**SNX1 – Sorting nexin-1, Macaca fascicularis [Q4R503]**

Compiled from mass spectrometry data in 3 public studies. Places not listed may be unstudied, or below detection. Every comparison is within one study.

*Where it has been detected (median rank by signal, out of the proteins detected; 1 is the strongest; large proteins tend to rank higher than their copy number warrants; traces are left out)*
  spinal cord | rank 690 of 5200 (1 study)
  cerebral cortex | rank 850 of 5300 (1 study)
  liver | rank 1300 of 4300 (1 study)

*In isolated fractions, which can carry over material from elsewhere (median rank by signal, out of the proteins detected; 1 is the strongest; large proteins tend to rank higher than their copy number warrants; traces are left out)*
  cerebral cortex, synaptosomes | rank 1800 of 7900 (1 study)